Mus musculus Nid2 (Nidogen-2)

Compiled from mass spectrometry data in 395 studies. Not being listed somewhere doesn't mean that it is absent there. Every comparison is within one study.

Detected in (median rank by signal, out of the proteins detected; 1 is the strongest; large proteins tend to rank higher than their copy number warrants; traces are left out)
• lung fibroblasts  #85 of 7100 (1 study)
• cerebral microvessels  #57 of 2300 (1 study)
• amniotic fluid  #36 of 530 (1 study)
• ear dermis  #92 of 2000 (1 study)
• sciatic nerve  #150 of 5500 (6 studies, 59 to 260)
• nucleus pulposus  #150 of 4300 (1 study)
• visceral adipose tissue  #210 of 6300 (2 studies, 96 to 320)
• epididymal white adipose tissue  #210 of 4800 (5 studies, 39 to 2600)
• subcutaneous adipose tissue  #250 of 6200 (2 studies, 130 to 380)
• glomerulus  #220 of 4200 (5 studies, 170 to 1700)
• kidney glomerulus  #340 of 8800 (1 study)
• peripheral nerve  #210 of 2900 (1 study)
• somites  #380 of 7800 (1 study)
• gonadal adipose tissue  #360 of 6400 (1 study)
• back skin dermis  #200 of 1900 (1 study)
• anterior presomitic mesoderm  #450 of 7800 (1 study)
• dorsal root ganglion  #460 of 7900 (3 studies, 450 to 1100)
• glomeruli  #510 of 9700 (1 study)
• aortic root  #300 of 2400 (1 study)
• pancreas  #560 of 7400 (2 studies, 280 to 840)
• subcutaneous white adipose tissue  #550 of 6100 (3 studies, 440 to 550)
• gonadal white adipocytes  #620 of 7600 (1 study)
• thoracic aorta  #480 of 4400 (2 studies, 480 to 490)
• middle cerebral artery  #240 of 1100 (1 study)
• posterior presomitic mesoderm  #660 of 7800 (1 study)
• gonadal white adipose tissue  #240 of 1000 (1 study)
• adipose tissue  #640 of 6500 (1 study)
• tear fluid  #280 of 1100 (1 study)
• lung  #660 of 6000 (14 studies, middle half 370 to 1500)
• forepaw  #510 of 3500 (1 study)
• cardiac outflow tract  #710 of 6200 (1 study)
• skin fibroblasts  #700 of 5400 (1 study)
• urine  #240 of 620 (4 studies, 190 to 280)
• sublingual gland  #610 of 3900 (1 study)
• cecum  #640 of 4200 (1 study)
• intestinal smooth muscle  #320 of 960 (1 study)
• submandibular gland  #640 of 3900 (1 study)
• podocytes  #900 of 7400 (1 study)
• bone marrow stromal cells  #300 of 800 (1 study)
• cerebrospinal fluid  #420 of 1500 (6 studies, 260 to 700)
• muscle  #650 of 3500 (2 studies, 640 to 650)
• skeletal muscle fibers  #370 of 1000 (2 studies, 210 to 530)
• diaphragm  #910 of 6100 (1 study)
• MEF cells  #840 of 5100 (1 study)
• intestinal villus  #380 of 1000 (1 study)
• jejunum  #890 of 5400 (3 studies, 280 to 1300)
• small mesenteric artery  #400 of 1100 (1 study)
• cornea (Mus musculus with Homo sapiens)  #350 of 830 (1 study)
• aorta  #780 of 4000 (4 studies, 570 to 1700)
• mammary xenograft tumor (Homo sapiens with Mus musculus)  #1200 of 8100 (1 study)
• heart  #780 of 3500 (30 studies, middle half 600 to 1100)
• ileum  #820 of 3800 (2 studies, 810 to 840)
• seminal vesicle  #330 of 560 (1 study)
• intestine  #1100 of 6000 (4 studies, 780 to 1400)
• ovary  #1200 of 6900 (2 studies, 800 to 1600)
• paw skin  #1200 of 6900 (2 studies, 980 to 1400)
• colon (Mus musculus with Citrobacter rodentium)  #1000 of 4700 (1 study)
• flexor digitorum brevis muscle  #610 of 1700 (1 study)
• kidney  #1100 of 5200 (19 studies, middle half 730 to 1300)
• soleus muscle  #1000 of 4500 (6 studies, 690 to 2100)
• heart left ventricle  #840 of 2900 (7 studies, 500 to 3000)
• back skin  #950 of 3600 (1 study)
• colon  #930 of 3400 (9 studies, middle half 820 to 1100)
• ascites  #610 of 1500 (2 studies, 500 to 720)
• proximal colon  #1200 of 5900 (1 study)
• stomach  #1500 of 7700 (3 studies, 1400 to 2100)
• embryo head  #1400 of 7400 (1 study)
• thymus  #1500 of 7900 (2 studies, 930 to 2100)
• brown adipose tissue  #1000 of 3800 (10 studies, middle half 880 to 1200)
• cornea  #530 of 1000 (2 studies, 450 to 620)
• cochlea  #600 of 1300 (1 study)
• skeletal muscle  #1000 of 3700 (12 studies, middle half 870 to 1200)
• left ventricle  #1200 of 4700 (6 studies, 440 to 1600)
• cardiomyocytes  #1300 of 5800 (2 studies, 340 to 2300)
• right ventricle  #1200 of 4800 (4 studies, 1100 to 1500)
• extensor digitorum longus muscle  #1100 of 3400 (2 studies, 790 to 1300)
• right atrium  #1400 of 5500 (2 studies, 650 to 2100)
• abscess interface (Mus musculus with Staphylococcus aureus)  #870 of 2200 (1 study)
• distal colon  #1500 of 6000 (1 study)
• intestinal crypt (Paneth cell-enriched)  #600 of 1000 (1 study)
• gastrocnemius muscle  #1000 of 2700 (5 studies, 770 to 1600)
• spleen  #1700 of 7500 (9 studies, middle half 1400 to 3600)
• quadriceps muscle  #1100 of 3100 (3 studies, 400 to 1200)
• CGR8 cells  #1600 of 6000 (1 study)
• kidney tubules  #1600 of 6100 (2 studies, 1100 to 2100)
• mIMCD3 cells  #1600 of 5400 (1 study)
• triceps brachii muscle  #970 of 2000 (1 study)
• C2C12 myotubes  #1600 of 5400 (2 studies, 1600 to 1700)
• trachea  #790 of 1300 (1 study)
• tibialis anterior muscle  #990 of 2000 (3 studies, 820 to 1100)
• tendon  #1200 of 3000 (2 studies, 520 to 1900)
• skin  #1200 of 2700 (3 studies, 910 to 1200)
• large intestine  #2000 of 7300 (1 study)
• kidney cortex  #950 of 1700 (2 studies, 890 to 1000)
• cecal submucosal edema  #1100 of 2100 (1 study)
• left atrium  #1700 of 5300 (2 studies, 1000 to 2400)
• thalamus  #2200 of 8800 (1 study)
• spinal cord neural stem cells  #1800 of 5400 (1 study)
• lung tumor  #1700 of 5000 (2 studies, 840 to 2700)
• neuroblastoma tumor  #2300 of 8200 (2 studies, 1400 to 3100)
• pericytes  #1800 of 5000 (1 study)
• small intestine  #2000 of 6000 (2 studies, 1600 to 2400)
• heart infarct border zone  #1400 of 2900 (1 study)
• neocortex  #1900 of 5100 (1 study)
• superior mesenteric artery  #1400 of 2400 (1 study)
• cerebral cortex  #2100 of 5600 (10 studies, middle half 1700 to 2900)
• olfactory bulb  #1700 of 3600 (3 studies, 1200 to 3300)
• hypothalamus  #2300 of 6200 (4 studies, 2100 to 3500)
• kidney abscess (Mus musculus with Staphylococcus aureus)  #1400 of 2100 (1 study)
• circle of Willis  #1900 of 4000 (1 study)
• embryonic stem cells  #2300 of 5300 (19 studies, middle half 1600 to 2800)
• rectus femoris muscle  #1600 of 2700 (1 study)
• testis  #2700 of 7800 (4 studies, 2000 to 3800)
• neural retina  #2500 of 6200 (2 studies)
• brain  #2400 of 6000 (23 studies, middle half 2000 to 3400)
• gastruloids  #2300 of 5000 (1 study)
• prostate  #1800 of 3100 (2 studies, 1600 to 1900)
• spinal cord  #2000 of 3500 (3 studies, 1800 to 2100)
• hippocampus  #2500 of 5200 (21 studies, middle half 2100 to 3100)
• lymph node fibroblastic reticular cells  #1900 of 2800 (1 study)
• embryonic fibroblasts  #2900 of 6400 (17 studies, middle half 2100 to 4000)
• liver  #2800 of 5700 (45 studies, middle half 2100 to 3200)
• forebrain  #3300 of 7600 (1 study)
• striatum  #3200 of 6500 (5 studies, 2600 to 4100)
• C2C12 cells  #3500 of 7200 (1 study)
• neural progenitor cells  #2800 of 4600 (2 studies, 1100 to 4500)
• prefrontal cortex  #3100 of 5600 (4 studies, 2700 to 3500)
• cerebellum  #3300 of 6300 (6 studies, 2300 to 3800)
• pluripotent stem cells  #3500 of 7000 (1 study)
• frontal cortex  #3100 of 5400 (2 studies, 3000 to 3300)
• liver-recruited macrophages  #3200 of 4600 (1 study)
• astrocytes  #4100 of 6800 (2 studies, 3700 to 4600)
• fibroblasts  #4600 of 7900 (1 study)
• round spermatids  #4300 of 7000 (1 study)
• NIH-3T3 cells  #4300 of 6800 (1 study)
• retina  #4400 of 6900 (2 studies, 4000 to 4700)
• bone marrow  #4700 of 7600 (2 studies, 4300 to 5000)
• cortical astrocytes  #4500 of 6500 (1 study)
• hippocampal graft (Homo sapiens with Mus musculus)  #5100 of 7600 (1 study)

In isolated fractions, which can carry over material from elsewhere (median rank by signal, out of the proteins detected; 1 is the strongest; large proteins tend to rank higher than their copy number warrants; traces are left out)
• MC3T3-E1 osteoblasts, extracellular vesicles  #13 of 650 (1 study)
• C2C12 cells, extracellular vesicles  #13 of 540 (1 study)
• C2C12 myotubes, culture medium  #26 of 1200 (1 study)
• Engelbreth-Holm-Swarm sarcoma, extracellular matrix  #49 of 1600 (1 study)
• liver, extracellular matrix  #91 of 2800 (1 study)
• prostate dorsolateral lobe, extracellular matrix  #61 of 1200 (1 study)
• Matrigel, extracellular matrix  #42 of 460 (1 study)
• astrocytes, culture medium  #130 of 3400 (1 study)
• lung, nuclear extract  #250 of 7400 (1 study)
• kidney, nuclear extract  #250 of 7200 (1 study)
• adipocytes, extracellular vesicles  #140 of 1800 (1 study)
• placenta, extracellular vesicles  #120 of 1200 (1 study)
• gonadal white adipocytes, culture medium  #280 of 6900 (1 study)
• mouse embryonic fibroblasts, extracellular vesicles  #68 of 380 (1 study)
• urinary bladder, integral membranes  #170 of 1800 (1 study)
• lung, insoluble fraction  #240 of 2000 (1 study)
• embryonic stem cells, mitotic chromosomes  #320 of 3100 (1 study)
• spinal cord, insoluble fraction  #440 of 3800 (1 study)
• embryonic stem cells, cell surface  #240 of 1000 (1 study)
• heart, decellularized extracellular matrix  #390 of 2600 (1 study)
• lung, integral membranes  #400 of 2200 (1 study)
• skeletal muscle, insoluble fraction  #410 of 1800 (1 study)
• early differentiated embryonic stem cells, chromatin  #670 of 4200 (1 study)
• heart, membranes  #740 of 4900 (1 study)
• pancreas, soluble fraction  #700 of 4000 (1 study)
• heart left ventricle, soluble fraction  #890 of 5500 (1 study)
• brain endothelial cells, extracellular vesicles  #890 of 4900 (1 study)
• epiblast stem cells, chromatin  #870 of 4000 (1 study)
• tail tendon, soluble fraction  #730 of 2500 (1 study)
• brain microvessels, microvascular fragments  #1400 of 9100 (1 study)
• hepatic stellate cells, membranes  #970 of 3900 (1 study)
• cerebral cortex, synaptoneurosomes  #2400 of 8600 (1 study)

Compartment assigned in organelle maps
• plasma membrane  liver

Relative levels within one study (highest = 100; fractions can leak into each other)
• kidney 100, brain 30, liver 26
• intestinal villus 100, intestinal smooth muscle 98, intestinal crypt (Paneth cell-enriched) 39
• kidney 100, liver 41, brain 36
• gonadal adipose tissue 100, subcutaneous white adipose tissue 67, lung 33, heart 27, down to bone marrow 4
• sciatic nerve 100, dorsal root ganglion 39, paw skin 17, dorsal spinal cord 5
• fractions of neural stem cells: nucleus 100, cytosol 42, whole 41
• septum 100, tectum 64, olfactory bulb 58, striatum 55, down to hippocampus 49

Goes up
• single pre-implantation mouse embryos; mTOR inhibitor (5 days) vs normal E4.5: 1.9x (n=4)
• interscapular brown adipose tissue of mice; high-fat diet vs normal chow diet: 1.3x (n=4)
• C2C12 mouse myoblast cells; Zbed6 knockout vs wild type: 3.2x
• cerebrospinal fluid of mice; A30P alpha-synuclein transgenic vs wild type, at 18 months of age: 2x (n=6)
• cochleae of male BALB/c mice vs cochleae of adult male BALB/c mice; neonatal vs normal-hearing adult: 13x (n=3)
• distal colon of mice; treated vs untreated: 1.8x (n=8)
• mouse embryonic fibroblasts and early iPSC colonies during reprogramming with Yamanaka factors; CYLD-deficient vs wild-type, day 4 of reprogramming: 2.8x (n=3)
• mouse embryonic fibroblasts and early iPSC colonies during reprogramming with Yamanaka factors; day 3 vs day 0 of reprogramming, CYLD-deficient: 1.5x (n=3)
• mouse E14Tg2a embryonic stem cells; serum/LIF steady state vs 2iL ground state: 2.5x (n=3)
• mouse E14Tg2a embryonic stem cells; epiblast-like stem cells (72 h) vs 2iL ground state: 2.1x (n=3)
• mouse E14Tg2a embryonic stem cells; 2iL to serum/LIF for 1 day vs 2iL: 2.5x (n=3)
• mouse E14Tg2a embryonic stem cells; 2iL to serum/LIF for 3 days vs 2iL: 3.1x (n=3)
• mouse E14Tg2a embryonic stem cells; 2iL to serum/LIF for 7 days vs 2iL: 12x (n=3)
• mouse E14 embryonic stem cells; mTOR inhibitor (48 h) vs untreated: 1.8x (n=3)
• secretome of cultured mouse dermal fibroblasts; Fbn1 G234D/G234D homozygous mutant vs wild type: 2.7x (n=3)
• heart tissue of mice; heterozygous Chchd10 mutant knock-in vs wild type: 1.4x (n=4)
• inguinal white adipose tissue of adult male C57BL/6J mice; high-fat diet-induced obesity vs chow-fed control: 2.3x (n=5)
• kidney of adult mice; unilateral ureteral obstruction vs sham operation: 2.7x (n=5)
• liver of male C57BL/6 mice; CCl4 vs olive oil control: 1.6x (n=3)
• liver of LAP-tTA/tetO-MYC mice; MYC-driven hepatocellular carcinoma (MYC on) vs normal liver (MYC off): 4x (n=9)
• liver of mice; advanced NASH (fibrotic) vs normal: 1.6x (n=8)
• liver of mice; Suox knockout vs wild type: 2.2x (n=5)
• liver of adult male mice; fast food-mimicking diet vs low-fat diet, both at 22 °C for 24 weeks: 1.6x (n=6)
• allograft tumors of mouse melanoma cells grown in C57BL/6 mice; Ndufs4 knockout vs non-targeting control: 1.4x (n=4)
• primary myoblasts isolated from mouse gastrocnemius muscle and expanded in culture; ERK inhibitor (24 h) vs DMSO: 18x (n=3)
• sorted male germ cells from mouse testis; round spermatids vs late diplotene spermatocytes: 4.2x (n=3)
• sorted male germ cells from mouse testis; zygotene vs leptotene spermatocytes: 3.3x (n=3)
• sorted male germ cells from mouse testis; early pachytene vs zygotene spermatocytes: 1.9x (n=3)
• superior mesenteric artery of 14-week-old mice; smooth muscle-specific LRP1 knockout vs wild type: 3.2x (n=4)
• laser-capture microdissected tail tendon bundles of C57BL/6 mouse embryos; embryonic day 14.5 vs embryonic day 12.5: 6.1x (n=3)
• tear fluid of C57BL/6 mice; aged vs young, in males: 2.2x (n=11)
• testis of 11-month-old male mice; human aromatase overexpression (AROM+) vs wild type: 3.4x (n=3)

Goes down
• amniotic fluid of mouse fetuses; day 17 vs day 11: 3.6x (n=3)
• single pre-implantation mouse embryos; FOXO inhibitor vs none, both with L-carnitine under mTOR inhibitor for 5 days: 1.7x (n=5)
• cecum of adult female C57BL/6J mice; germ-free vs conventional microbiota: 1.7x (n=7)
• mouse embryonic fibroblasts with wild-type eIF2α (S/S); 200 nM halofuginone (5 h) vs untreated, in eIF2α S/S cells: 1.5x (n=2)
• mouse embryonic fibroblasts with non-phosphorylatable eIF2α (S51A, A/A); 200 nM halofuginone (5 h) vs untreated, in eIF2α A/A cells: 1.5x (n=2)
• mouse embryonic fibroblasts; 1.5 mM IMT (48 h) vs untreated control: 1.8x (n=4)
• female 1.8 XX mouse embryonic stem cells; XO vs XX wild type: 1.5x (n=6)
• epiblast-like cells differentiated for 48 h from mouse J1 embryonic stem cells vs naive mouse J1 embryonic stem cells cultured in 2i/LIF; epiblast-like cells (48 h differentiation) vs naive embryonic stem cells, both wild type: 3.6x (n=3)
• epididymal visceral white adipose tissue of mice; 8 weeks high-fat diet vs 8 weeks regular chow: 2.5x (n=5)
• epididymal visceral white adipose tissue of mice; 4 weeks high-fat diet then 4 weeks chow vs 8 weeks regular chow: 2.6x (n=5)
• mouse embryonic stem cell-derived gastruloids; 48 h vs 0 h: 1.8x (n=3)
• mouse embryonic stem cell-derived gastruloids; 72 h vs 0 h: 1.7x (n=3)
• medium conditioned for 24 h by gonadal white adipose tissue adipocytes from high-fat-diet-fed mice; medium from Atg7 knockout adipocytes vs medium from wild type adipocytes, both on high-fat diet: 3.9x (n=4)
• intestinal epithelial cells isolated from the colon of mice; wild-type Citrobacter rodentium infection vs uninfected: 1.9x (n=2)
• kidney of C57BL/6J mice; 4 weeks vs 1 week of age: 4.8x (n=10)
• neocortex lysate of CD-1 mice; E15.5 vs E14: 6.9x (n=3)
• cultured NG2-positive pericytes from mouse skin; siRNA knockdown vs negative control siRNA: 1.6x (n=3)
• primary hepatocytes isolated from liver of adult male C57BL/6NTac mice and 2D-cultured vs liver of adult male C57BL/6NTac mice; 24 h 2D culture of primary hepatocytes vs whole liver: quantified only in Liver (n=8)
• in vitro cultured undifferentiated spermatogonia from mouse testis; retinoic acid (36 h) vs untreated: 1.8x (n=3)
• subcutaneous white adipose tissue of male C57BL/6J mice; cold (5 °C) vs thermoneutral (30 °C), 3 weeks: 1.5x (n=5)

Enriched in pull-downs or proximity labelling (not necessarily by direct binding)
• APEX2 proximity-labelling streptavidin pull-downs from mouse C2C12 myoblasts; Twinkle-K320E-APEX2 vs empty vector: quantified only in K320E-APEX2 (n=3)
• cerebellum homogenates of 5-week-old mice; photosensitizer compound 2 vs control compound: 4.6x (n=3)

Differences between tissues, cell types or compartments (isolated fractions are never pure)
• Mus musculus; brain capillary fraction vs whole brain lysate: 29x higher (n=4)
• Mus musculus; dorsal spinal cord vs dorsal root ganglia: 6.7x lower (n=6)
• laser-capture microdissected regions of mouse small intestine; crypt region (Paneth cell-enriched) vs villi: 2.1x lower (n=3)
• laser-capture microdissected regions of mouse small intestine; crypt region (Paneth cell-enriched) vs smooth muscle: 2.3x lower (n=3)
• Mus musculus; kidney vs brain: 3.3x higher (n=2)
• Mus musculus; kidney vs brain: 2.7x higher (n=2)
• Mus musculus nuclear extract; kidney vs liver, ZT4: 13x higher (n=3)
• Mus musculus nuclear extract; kidney vs liver, ZT7: 8.5x higher (n=3)
• Mus musculus nuclear extract; kidney vs liver, ZT10: 3x higher (n=3)
• Mus musculus nuclear extract; lung vs liver, ZT7: 7.9x higher (n=3)
• Mus musculus nuclear extract; lung vs liver, ZT10: 23x higher (n=3)
• mouse neural stem cells; nucleus vs whole cell input: 2.5x higher (n=4)
• mouse neural stem cells; nucleus vs cytosol: 2.3x higher (n=4)
• myosin-heavy-chain-immunolabeled, laser-microdissected skeletal muscle fibers from soleus and tibialis anterior of wild-type mice; type IIb vs type I fibers: 2.4x lower (n=15)
• myosin-heavy-chain-immunolabeled, laser-microdissected skeletal muscle fibers from soleus and tibialis anterior of wild-type mice; type IIx vs type I fibers: 2.1x lower (n=13)
• Mus musculus; epithelial cell-enriched fraction vs whole jejunum tissue: 1.6x lower (n=9)
• soleus muscle of mice, dissected into parts; tendon vs central muscle: 2x higher (n=4)
• soleus muscle of mice, dissected into parts; tendon vs muscle-tendon junction: 2.5x higher (n=4)

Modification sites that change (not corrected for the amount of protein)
• S345 phosphorylation (O88322): mouse 3T3-L1 adipocytes differentiated in culture; dexamethasone vs untreated, both insulin-stimulated: 2.5x lower (n=4)
• S345 phosphorylation (O88322): mouse 3T3-L1 adipocytes differentiated in culture; dexamethasone vs untreated, both unstimulated: 4x lower (n=4)
• S368 O-GalNAc glycosylation (O88322): submandibular gland of six-month-old female mice; Galnt3 knockout vs wild type: 1.5x higher (n=2)
• S368 O-GalNAc glycosylation (O88322): submandibular gland of six-month-old male mice; Galnt3 knockout vs wild type: 1.7x higher (n=2)
• T419 O-GalNAc glycosylation (O88322): submandibular gland of six-month-old male mice; Galnt3 knockout vs wild type: 1.4x higher (n=2)
• T433 O-GalNAc glycosylation (O88322): submandibular gland of six-month-old male mice; Galnt3 knockout vs wild type: 1.4x higher (n=2)